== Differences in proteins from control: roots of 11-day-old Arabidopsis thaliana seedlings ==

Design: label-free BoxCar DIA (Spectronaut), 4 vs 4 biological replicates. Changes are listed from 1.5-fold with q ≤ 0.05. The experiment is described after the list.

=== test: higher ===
At3g15220 (Protein kinase superfamily protein) [AT3G15220]  250-fold
SRK2C (Serine/threonine-protein kinase SRK2C) [Q9M9E9]  6.3-fold
NRT2.6 (High affinity nitrate transporter 2.6) [Q9LXH0]  5.6-fold
AGP30 (Non-classical arabinogalactan protein 30) [P93013]  4.4-fold
CYP84A1 (Cytochrome P450 84A1) [Q42600]  4.1-fold
AT5G26580 (AGAMOUS-like-34)  3.3-fold
At2g43890 (Pectin lyase-like superfamily protein) [AT2G43890]  3.2-fold
TIP2-2 (Probable aquaporin TIP2-2) [Q41975]  3.1-fold
FRO5 (Ferric reduction oxidase 5) [Q9FLW2]  2.9-fold
PHT1-1 (Inorganic phosphate transporter 1-1) [Q8VYM2]  2.8-fold
CYP71B2 (Cytochrome P450 71B2) [O65788]  2.8-fold
STP1 (Sugar transport protein 1) [P23586]  2.6-fold
At1g30820 (CTP synthase family protein) [AT1G30820]  2.6-fold
SSU2 (3-isopropylmalate dehydratase small subunit 2) [Q9ZW84]  2.5-fold
PER69 (Peroxidase 69) [Q96511]  2.4-fold
BGAL4 (Beta-galactosidase 4) [Q9SCV8]  2.4-fold
ASD1 (Alpha-L-arabinofuranosidase 1) [Q9SG80]  2.4-fold
CLC-A (Chloride channel protein CLC-a) [P92941]  2.2-fold
BGLU46 (Beta-glucosidase 46) [O80690]  2.1-fold
At3g44820 (BTB/POZ domain-containing protein At3g44820) [Q9FYC8]  2.1-fold
TIP2-3 (Aquaporin TIP2-3) [Q9FGL2]  1.9-fold
At5g26280 (TRAF-like family protein) [AT5G26280]  1.9-fold
CGS1 (Cystathionine gamma-synthase 1, chloroplastic) [P55217]  1.9-fold
ABCI21 (ABC transporter I family member 21) [Q9XF19]  1.8-fold
CYP71B11 (Cytochrome P450 71B11) [P58049]  1.8-fold
P5CSA (Delta-1-pyrroline-5-carboxylate synthase A) [P54887]  1.8-fold
CASP2 (Casparian strip membrane protein 2) [Q9CAX3]  1.8-fold
PIP2-2 (Aquaporin PIP2-2) [P43287]  1.8-fold
SDH (Sorbitol dehydrogenase) [Q9FJ95]  1.7-fold
At1g28350 (Tyrosine--tRNA ligase 2, cytoplasmic) [F4HWL4]  1.7-fold
HIRD11 (Dehydrin HIRD11) [Q9SLJ2]  1.7-fold
XK2 (Xylulose kinase 2) [Q949W8]  1.7-fold
XYLA (Xylose isomerase) [Q9FKK7]  1.6-fold
PER45 (Peroxidase 45) [Q96522]  1.5-fold
IMDH1 (3-isopropylmalate dehydrogenase 1, chloroplastic) [Q9FMT1]  1.5-fold

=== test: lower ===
FLN2 (Fructokinase-like 2, chloroplastic) [F4I0K2]  1600-fold
At1g01630 (Sec14p-like phosphatidylinositol transfer family protein) [AT1G01630]  310-fold
GSTU12 (Glutathione S-transferase U12) [Q6NMS0]  270-fold
CYP82C2 (Xanthotoxin 5-hydroxylase CYP82C2) [O49394]  37-fold
PLP2 (Patatin-like protein 2) [O48723]  24-fold
EXLB1 (Expansin-like B1) [O23547]  11-fold
PEN3 (Tirucalladienol synthase) [Q9LVY2]  10-fold
CYP71B15 (Bifunctional dihydrocamalexate synthase/camalexin synthase) [Q9LW27]  9.1-fold
CWINV6 (Beta-fructofuranosidase, insoluble isoenzyme CWINV6) [Q8W4S6]  8.4-fold
AT4G12290 (Copper amine oxidase family protein)  7.2-fold
At4g19050 (Putative disease resistance protein At4g19050) [P0CB16]  6.8-fold
CYP71A12 (Cytochrome P450 71A12) [O49340]  6.3-fold
GSTF6 (Glutathione S-transferase F6) [P42760]  6-fold
AT3G29400 (exocyst subunit exo70 family protein E1)  5.7-fold
CYP71B9 (Cytochrome P450 71B9) [O64718]  5.1-fold
OSM34 (Osmotin-like protein OSM34) [P50700]  4.9-fold
GSH3 (Probable glutamate dehydrogenase 3) [Q9S7A0]  4.8-fold
GSTF7 (Glutathione S-transferase F7) [Q9SRY5]  4.7-fold
AT4G14060 (Polyketide cyclase/dehydrase and lipid transport superfamily protein)  4.5-fold
FOX1 (Berberine bridge enzyme-like 3) [Q9FZC4]  4.4-fold
UGT72E2 (UDP-glycosyltransferase 72E2) [Q9LVR1]  4.3-fold
CYP716A2 (Cytochrome P450 716A2) [A0A140JWM8]  4.2-fold
UGT87A2 (UDP-glycosyltransferase 87A2) [O64733]  4.1-fold
At5g38900 (Thioredoxin superfamily protein) [AT5G38900]  3.9-fold
DUR3 (Urea-proton symporter DUR3) [F4KD71]  3.9-fold
At2g26370 (MD-2-related lipid recognition domain-containing protein) [AT2G26370]  3.9-fold
IGMT4 (Indole glucosinolate O-methyltransferase 4) [Q9LPU8]  3.8-fold
At5g38020 (S-adenosyl-L-methionine-dependent methyltransferases superfamily protein) [AT5G38020]  3.7-fold
CYP716A1 (Cytochrome P450 716A1) [Q9LVY7]  3.5-fold
FOX2 (Berberine bridge enzyme-like 4) [Q9FZC5]  3.5-fold
PGDH2 (D-3-phosphoglycerate dehydrogenase 2, chloroplastic) [O04130]  3.3-fold
At1g14960 (Polyketide cyclase/dehydrase and lipid transport superfamily protein) [AT1G14960]  3.1-fold
At5g37990 (Probable S-adenosylmethionine-dependent methyltransferase At5g37990) [Q9FKC8]  2.8-fold
GLN1-4 (Glutamine synthetase cytosolic isozyme 1-4) [Q9FMD9]  2.8-fold
ChiC (Class V chitinase) [O81862]  2.7-fold
ASA1 (Anthranilate synthase alpha subunit 1, chloroplastic) [P32068]  2.7-fold
At2g15220 (Plant basic secretory protein (BSP) family protein) [AT2G15220]  2.6-fold
F6'H1 (Feruloyl CoA ortho-hydroxylase 1) [Q9LHN8]  2.6-fold
PAL1 (Phenylalanine ammonia-lyase 1) [P35510]  2.5-fold
At1g11300 (G-type lectin S-receptor-like serine/threonine-protein kinase At1g11300) [Q9SXB4]  2.5-fold
GSTU10 (Glutathione S-transferase U10) [Q9CA57]  2.5-fold
At2g41380 (S-adenosyl-L-methionine-dependent methyltransferases superfamily protein) [AT2G41380]  2.5-fold
At4g23680 (Polyketide cyclase/dehydrase and lipid transport superfamily protein) [AT4G23680]  2.5-fold
PGIP1 (Polygalacturonase inhibitor 1) [Q9M5J9]  2.5-fold
IPSP (Metal-independent phosphoserine phosphatase) [F4KI56]  2.4-fold
At4g16260 (Probable glucan endo-1,3-beta-glucosidase At4g16260) [Q8VZJ2]  2.3-fold
At1g18980 (Germin-like protein subfamily T member 2) [Q9LMC9]  2.3-fold
GSTU22 (Glutathione S-transferase U22) [Q8GYM1]  2.3-fold
ACO4 (1-aminocyclopropane-1-carboxylate oxidase 4) [Q06588]  2.2-fold
UGT73B4 (UDP-glycosyltransferase 73B4) [Q7Y232]  2.2-fold
IGMT3 (Indole glucosinolate O-methyltransferase 3) [Q9LPU6]  2.2-fold
OPR1 (12-oxophytodienoate reductase 1) [Q8LAH7]  2.1-fold
PAL2 (Phenylalanine ammonia-lyase 2) [P45724]  2.1-fold
ARD3 (Acireductone dioxygenase 3) [Q8W108]  2.1-fold
THAS1 (Thalianol synthase 1) [Q9FI37]  2.1-fold
BAHD1 (BAHD acyltransferase At5g47980) [Q9FI40]  2.1-fold
CYP705A5 (Cytochrome P450 705A5) [Q9FI39]  2-fold
ABCC3 (ABC transporter C family member 3) [Q9LK64]  2-fold
LOX1 (Linoleate 9S-lipoxygenase 1) [Q06327]  2-fold
CYP89A2 (Cytochrome P450 89A2) [Q42602]  2-fold
HMG1 (3-hydroxy-3-methylglutaryl-coenzyme A reductase 1) [P14891]  1.9-fold
LAC7 (Laccase-7) [Q9SR40]  1.9-fold
ICDH (Peroxisomal isocitrate dehydrogenase [NADP]) [Q9SLK0]  1.9-fold
At4g32940 (Vacuolar-processing enzyme gamma-isozyme) [Q39119]  1.9-fold
At5g21105 (Plant L-ascorbate oxidase) [AT5G21105]  1.9-fold
ABCA7 (ABC transporter A family member 7) [Q9STT5]  1.9-fold
4CL2 (4-coumarate--CoA ligase 2) [Q9S725]  1.9-fold
HST (Shikimate O-hydroxycinnamoyltransferase) [Q9FI78]  1.9-fold
UGT73B3 (UDP-glycosyltransferase 73B3) [Q8W491]  1.9-fold
LECRK11 (Putative L-type lectin-domain containing receptor kinase I.1) [Q9M3E5]  1.9-fold
DOX1 (Alpha-dioxygenase 1) [Q9SGH6]  1.8-fold
ABCA2 (ABC transporter A family member 2) [Q84K47]  1.8-fold
At5g19110 (Eukaryotic aspartyl protease family protein) [AT5G19110]  1.8-fold
PDC2 (Pyruvate decarboxylase 2) [Q9FFT4]  1.8-fold
CAD5 (Cinnamyl alcohol dehydrogenase 5) [O49482]  1.8-fold
PP2A8 (Protein PHLOEM PROTEIN 2-LIKE A8) [Q9FHE9]  1.8-fold
At4g13860 (RNA-binding (RRM/RBD/RNP motifs) family protein) [AT4G13860]  1.8-fold
IBR3 (Probable acyl-CoA dehydrogenase IBR3) [Q8RWZ3]  1.8-fold
At1g27030 (2-oxoadipate dioxygenase/decarboxylase) [AT1G27030]  1.7-fold
At3g04480 (endoribonuclease) [AT3G04480]  1.7-fold
IGMT1 (Indole glucosinolate O-methyltransferase 1) [Q9LPU5]  1.7-fold
SBT1.6 (Subtilisin-like protease SBT1.6) [O49607]  1.7-fold
CYCLASE1 (Cyclase-like protein 1) [Q93V74]  1.7-fold
NIA2 (Nitrate reductase [NADH] 2) [P11035]  1.7-fold
AOX1A (Ubiquinol oxidase 1a, mitochondrial) [Q39219]  1.7-fold
At5g04830 (Nuclear transport factor 2 (NTF2) family protein) [AT5G04830]  1.7-fold
FACT (Fatty alcohol:caffeoyl-CoA acyltransferase) [Q9FFQ7]  1.7-fold
NIT2 (Nitrilase 2) [P32962]  1.6-fold
GLO5 (Glycolate oxidase 3) [O49506]  1.6-fold
ALDH2C4 (Aldehyde dehydrogenase family 2 member C4) [Q56YU0]  1.6-fold
TSB2 (Tryptophan synthase beta chain 2, chloroplastic) [P25269]  1.6-fold
At3g23600 (alpha/beta-Hydrolases superfamily protein) [AT3G23600]  1.6-fold
BHLH36 (Transcription factor bHLH36) [Q9FLI1]  1.6-fold
TPK1 (Thiamine pyrophosphokinase 1) [B9DGU7]  1.6-fold
At3g12800 (Peroxisomal 2,4-dienoyl-CoA reductase [(3E)-enoyl-CoA-producing]) [Q9LTV6]  1.6-fold
MO2 (Monooxygenase 2) [O81816]  1.6-fold
GSTU19 (Glutathione S-transferase U19) [Q9ZRW8]  1.5-fold
SAM1 (S-adenosylmethionine synthase 1) [P23686]  1.5-fold
CCR1 (Cinnamoyl-CoA reductase 1) [Q9S9N9]  1.5-fold
dVPE (Vacuolar-processing enzyme delta-isozyme) [Q9LJX8]  1.5-fold
At5g64250 (Aldolase-type TIM barrel family protein) [AT5G64250]  1.5-fold
4CLL5 (Peroxisomal OPC-8:0-CoA ligase 1) [Q84P21]  1.5-fold

The comparison: 10 mM KNO3 vs 1 mM KNO3, in nlp7 mutant. Seedlings of an Arabidopsis thaliana nlp7 mutant were grown for 11 days on plates with 10 mM or 1 mM potassium nitrate, and their whole roots were compared by label-free proteomics. NIN-LIKE PROTEIN 7 (NLP7) is a transcription factor that senses nitrate and activates many primary nitrate-response genes, so this comparison shows which protein responses remain without it.

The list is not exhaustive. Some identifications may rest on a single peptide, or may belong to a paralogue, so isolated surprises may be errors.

NRT2.6 and the vacuolar nitrate/proton exchanger CLC-a are higher at 10 mM, and the urea transporter DUR3 is lower. Several enzymes of camalexin and indole glucosinolate synthesis are lower at high nitrate, including CYP71B15, CYP71A12, GSTF6, IGMT3 and IGMT4. Very large folds on a few proteins likely reflect detection near the limit in one condition.